Title: mRNA-cap (mRNA-capping enzyme), Drosophila melanogaster

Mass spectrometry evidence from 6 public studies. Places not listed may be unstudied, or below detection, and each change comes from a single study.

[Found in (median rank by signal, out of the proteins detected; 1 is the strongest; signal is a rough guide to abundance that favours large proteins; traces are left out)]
• larva; #2400 of 5000 (1 study)
• prepupa; #3000 of 6900 (1 study)
• S2R+ cells; #2900 of 4300 (1 study)
• head; #3700 of 6200 (2 studies, 3300 to 4100)

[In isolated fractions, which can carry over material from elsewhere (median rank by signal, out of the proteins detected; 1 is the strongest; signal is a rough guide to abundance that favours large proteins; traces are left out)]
• embryo, nucleus; #1000 of 3600 (1 study)

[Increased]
• salm knockdown vs wild type, in indirect flight muscles of adult Drosophila melanogaster: 1.7× (n=2)

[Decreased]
• Fl(2)d knockdown vs lacZ control knockdown, in Drosophila S2R+ cells: 1.7× (n=4)